Ddah2 (Putative hydrolase DDAH2), Mus musculus (entries 1 to 187 of 374)

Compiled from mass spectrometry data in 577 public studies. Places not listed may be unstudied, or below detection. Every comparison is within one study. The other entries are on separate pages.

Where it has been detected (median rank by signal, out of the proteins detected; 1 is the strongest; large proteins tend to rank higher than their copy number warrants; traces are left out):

embryonic cerebral cortex — rank 110 of 6200 (2 studies, 67 to 160)
liver sinusoidal endothelial cells — rank 160 of 6500 (1 study)
peripheral nerve — rank 160 of 2900 (1 study)
neocortex — rank 250 of 5100 (1 study)
sciatic nerve — rank 270 of 5500 (6 studies, 120 to 1000)
neural retina — rank 340 of 6200 (2 studies, 240 to 440)
kidney glomerulus — rank 400 of 8800 (1 study)
retina — rank 240 of 3100 (15 studies, middle half 220 to 350)
mast cells — rank 400 of 6600 (1 study)
glomerular endothelial cells — rank 350 of 4000 (1 study)
liver endothelial cells — rank 360 of 4100 (1 study)
CGR8 cells — rank 490 of 6000 (1 study)
cortical cultures — rank 330 of 2700 (2 studies, 260 to 410)
cortical cultures (Mus musculus with Human alphaherpesvirus 1) — rank 420 of 4100 (1 study)
dorsal root ganglion — rank 580 of 7900 (3 studies, 430 to 830)
glomeruli — rank 670 of 9700 (1 study)
seminal vesicle — rank 160 of 560 (1 study)
Purkinje cells — rank 360 of 2600 (1 study)
inhibitory forebrain neurons — rank 460 of 3800 (1 study)
calvarial osteoblasts — rank 540 of 4800 (1 study)
neural stem cells — rank 480 of 3600 (4 studies, 280 to 2000)
cortical projection neurons — rank 310 of 1400 (1 study)
cortical neurons (Mus musculus with West Nile virus) — rank 580 of 4800 (1 study)
skin fibroblasts — rank 640 of 5400 (1 study)
lung — rank 620 of 5000 (21 studies, middle half 520 to 820)
cortical neurons — rank 620 of 4900 (9 studies, middle half 550 to 750)
GT1-7 cells — rank 540 of 3700 (1 study)
subcutaneous white adipose tissue — rank 720 of 6100 (3 studies, 560 to 770)
cerebellum — rank 560 of 3600 (11 studies, middle half 360 to 880)
tail tendon — rank 460 of 2300 (1 study)
cochlea — rank 350 of 1300 (1 study)
trachea — rank 350 of 1300 (1 study)
cortical astrocytes — rank 610 of 3900 (2 studies, 540 to 680)
gonadal adipose tissue — rank 790 of 6400 (1 study)
circle of Willis — rank 630 of 4000 (1 study)
cardiac outflow tract — rank 790 of 6200 (1 study)
small mesenteric artery — rank 330 of 1100 (1 study)
lens — rank 570 of 3100 (2 studies, 470 to 670)
rod photoreceptors — rank 340 of 1100 (1 study)
back skin dermis — rank 450 of 1900 (1 study)
ear dermis — rank 480 of 2000 (1 study)
posterior presomitic mesoderm — rank 950 of 7400 (1 study)
cortico-hippocampal neurons — rank 690 of 3800 (1 study)
neural progenitor cells — rank 770 of 4600 (2 studies, 510 to 1000)
astrocytes — rank 930 of 6800 (2 studies, 200 to 1700)
brain endothelial cells — rank 690 of 3700 (6 studies, 350 to 1900)
embryo head — rank 980 of 7400 (1 study)
C2C12 myotubes — rank 700 of 3700 (4 studies, 490 to 2100)
aorta — rank 610 of 2800 (6 studies, 320 to 1000)
anterior presomitic mesoderm — rank 1000 of 7500 (1 study)
somites — rank 1000 of 7500 (1 study)
forepaw — rank 690 of 3500 (1 study)
lung tumor — rank 840 of 5000 (2 studies, 820 to 860)
bEnd.3 cells — rank 870 of 5300 (2 studies, 710 to 1000)
epididymal white adipose tissue — rank 820 of 4800 (5 studies, 580 to 1800)
lung endothelial cells — rank 360 of 900 (1 study)
neuroblastoma tumor — rank 1100 of 8200 (2 studies, 880 to 1300)
bone marrow stromal cells — rank 350 of 800 (1 study)
reprogrammed hepatocytes — rank 780 of 3800 (1 study)
tendon — rank 690 of 3000 (2 studies, 580 to 790)
retinal progenitor cells — rank 870 of 4700 (1 study)
middle cerebral artery — rank 420 of 1100 (1 study)
large intestine — rank 1100 of 7300 (1 study)
pancreatic epithelial cells — rank 950 of 5400 (1 study)
spinal cord — rank 750 of 3300 (5 studies, 470 to 2100)
muscle stem cells — rank 1000 of 5900 (2 studies, 470 to 1500)
corpus callosum — rank 950 of 5100 (2 studies, 840 to 1100)
glomerulus — rank 860 of 4200 (5 studies, 470 to 1300)
pancreatic cancer organoids — rank 960 of 5100 (1 study)
head — rank 1000 of 5800 (1 study)
C2C12 cells — rank 1100 of 6100 (2 studies, 750 to 1400)
paw skin — rank 1100 of 6900 (2 studies, 990 to 1300)
ovary — rank 1200 of 6900 (2 studies, 1000 to 1300)
peritoneal mast cells — rank 960 of 4700 (1 study)
gastruloids — rank 1000 of 5000 (1 study)
lung fibroblasts — rank 1200 of 7100 (1 study)
stomach — rank 1200 of 7700 (3 studies, 940 to 1500)
testis — rank 1000 of 5200 (9 studies, middle half 810 to 1700)
primary neurons — rank 1400 of 9200 (1 study)
forebrain — rank 1300 of 7600 (1 study)
mesangial cells — rank 860 of 3500 (1 study)
3T3-L1 adipocytes — rank 810 of 3000 (1 study)
mIMCD-3 cells — rank 1100 of 5100 (2 studies, 760 to 1400)
adipose tissue — rank 1300 of 6500 (1 study)
dentate gyrus — rank 1100 of 4700 (1 study)
right ventricle — rank 1100 of 4800 (4 studies, 610 to 1600)
thoracic aorta — rank 1100 of 4400 (2 studies, 430 to 1700)
soleus muscle — rank 1100 of 4500 (6 studies, 750 to 2100)
lens fiber cells — rank 780 of 2300 (1 study)
fibroblasts — rank 1300 of 6400 (2 studies, 1200 to 1400)
frontal cortex — rank 1200 of 5400 (2 studies, 910 to 1500)
Neuro-2a cells — rank 1200 of 5200 (4 studies, 880 to 1700)
preMegE bone marrow progenitors — rank 1100 of 4200 (1 study)
NIH-3T3 cells — rank 1200 of 5000 (4 studies, 840 to 1800)
skeletal muscle endothelial cells — rank 470 of 810 (1 study)
NSC-34 cells — rank 1300 of 6300 (1 study)
left ventricle — rank 1100 of 4700 (6 studies, 740 to 1700)
podocytes — rank 1300 of 5500 (2 studies, 690 to 1800)
aortic arch — rank 760 of 1900 (2 studies, 710 to 820)
lung neutrophils — rank 1100 of 3800 (1 study)
C2C12 myoblasts — rank 740 of 1700 (1 study)
spermatogonia — rank 1400 of 5900 (2 studies, 1100 to 1700)
ventral tegmental area — rank 1000 of 3200 (1 study)
olfactory bulb — rank 1100 of 3600 (3 studies, 510 to 1200)
intestine — rank 1400 of 6000 (4 studies, 470 to 2400)
back skin — rank 1100 of 3600 (1 study)
heart left ventricle — rank 1200 of 4200 (3 studies, 940 to 1900)
midbrain — rank 1300 of 5100 (1 study)
striatum — rank 1400 of 5700 (7 studies, 680 to 3100)
small cell lung cancer cells — rank 1400 of 5700 (1 study)
gonadal white adipocytes — rank 1600 of 7600 (1 study)
microglia — rank 1500 of 6000 (7 studies, 560 to 1900)
pluripotent stem cells — rank 1600 of 7000 (1 study)
kidney — rank 1400 of 5200 (24 studies, middle half 1200 to 1800)
prostate — rank 1100 of 3100 (2 studies, 1000 to 1200)
jejunum — rank 1500 of 5400 (3 studies, 830 to 1900)
embryo — rank 1500 of 5700 (1 study)
heart endothelial cells — rank 570 of 820 (1 study)
hippocampal neurons — rank 1800 of 8000 (1 study)
muscle-tendon junction — rank 1200 of 3400 (1 study)
cultured hippocampal neurons — rank 1300 of 4400 (1 study)
hypothalamus — rank 1600 of 6000 (5 studies, 800 to 3600)
primary myoblasts — rank 1400 of 5000 (2 studies, 1200 to 1700)
brain — rank 1500 of 5600 (34 studies, middle half 970 to 2100)
MEF cells — rank 1500 of 5100 (1 study)
embryonic fibroblasts — rank 1600 of 5500 (23 studies, middle half 1300 to 1800)
alveolar type 2 cells — rank 1300 of 3700 (1 study)
thymus — rank 1900 of 7800 (3 studies, 1600 to 2300)
spinal cord stem cell cultures — rank 1500 of 4900 (1 study)
small intestine — rank 1700 of 6000 (2 studies, 1400 to 2000)
gonadal white adipose tissue — rank 710 of 1000 (1 study)
heart — rank 1300 of 3700 (29 studies, middle half 930 to 1500)
sublingual gland — rank 1400 of 3900 (1 study)
submandibular gland — rank 1400 of 3900 (1 study)
cerebrospinal fluid — rank 980 of 1900 (3 studies, 910 to 1100)
rectus femoris muscle — rank 1200 of 2700 (1 study)
blood plasma — rank 1100 of 2400 (1 study)
renal proximal tubule cells — rank 1000 of 2000 (1 study)
muscle satellite cells — rank 1200 of 2700 (1 study)
brown adipose tissue — rank 1600 of 4500 (10 studies, middle half 1500 to 1800)
skeletal muscle — rank 1400 of 3700 (11 studies, middle half 1200 to 1800)
bone marrow pro/pre-B cells — rank 1500 of 4200 (1 study)
heart infarct border zone — rank 1300 of 2900 (1 study)
bone marrow — rank 2100 of 7600 (2 studies, 1800 to 2300)
aortic root — rank 1200 of 2400 (1 study)
MH22a cells — rank 1900 of 6300 (1 study)
hippocampus — rank 1600 of 4700 (34 studies, middle half 1300 to 2400)
tibialis anterior muscle — rank 1300 of 3000 (1 study)
skin — rank 1300 of 2700 (3 studies, 830 to 1400)
spleen — rank 2000 of 7000 (10 studies, middle half 1800 to 2200)
colon — rank 1500 of 3700 (10 studies, middle half 1300 to 1600)
round spermatids — rank 1800 of 5200 (1 study)
cardiac endothelial cells — rank 1100 of 2100 (1 study)
lymph node fibroblastic reticular cells — rank 1300 of 2800 (1 study)
embryonic stem cells — rank 1800 of 5100 (22 studies, middle half 1400 to 2000)
cerebral microvessels — rank 1200 of 2300 (1 study)
hematopoietic stem cells — rank 1000 of 1500 (3 studies, 590 to 1900)
subcutaneous adipose tissue — rank 2000 of 6200 (2 studies, 1300 to 2700)
muscle — rank 1500 of 3500 (2 studies)
cortex — rank 1700 of 4200 (3 studies, 1300 to 2200)
brainstem — rank 1800 of 5000 (2 studies, 1800 to 1900)
pericytes — rank 1900 of 5000 (1 study)
preCFU-E bone marrow progenitors — rank 1800 of 4400 (1 study)
reticulocytes — rank 1300 of 2500 (1 study)
diaphragm — rank 2100 of 6100 (1 study)
Pfa1 cells — rank 1700 of 4100 (1 study)
cerebral cortex — rank 2100 of 5600 (12 studies, middle half 1200 to 2500)
Pfa1 embryonic fibroblasts — rank 1500 of 2800 (1 study)
right atrium — rank 2100 of 5500 (2 studies, 850 to 3300)
saliva — rank 1500 of 2700 (1 study)
cecum — rank 1800 of 4200 (1 study)
flexor digitorum brevis muscle — rank 1200 of 1700 (1 study)
visceral adipose tissue — rank 2300 of 6300 (2 studies, 1600 to 2900)
morula — rank 1600 of 3300 (1 study)
left atrium — rank 2100 of 5300 (2 studies, 990 to 3300)
sperm — rank 1800 of 3800 (2 studies, 1700 to 2000)
pancreas — rank 2600 of 7400 (2 studies, 2300 to 2900)
iKras PDAC cells — rank 2200 of 5100 (1 study)
colon (Mus musculus with Citrobacter rodentium) — rank 2100 of 4700 (1 study)
gastrocnemius muscle — rank 1800 of 3400 (4 studies, 1200 to 1800)
thalamus — rank 3000 of 8800 (1 study)
peritoneal macrophages — rank 2600 of 6800 (1 study)
cultured microglia — rank 2700 of 7000 (1 study)
prefrontal cortex — rank 2400 of 5600 (4 studies, 2200 to 2900)
liver-recruited macrophages — rank 2200 of 4600 (1 study)
CLU177 cells — rank 2100 of 4100 (1 study)
cardiomyocytes — rank 2100 of 3900 (2 studies, 1200 to 3000)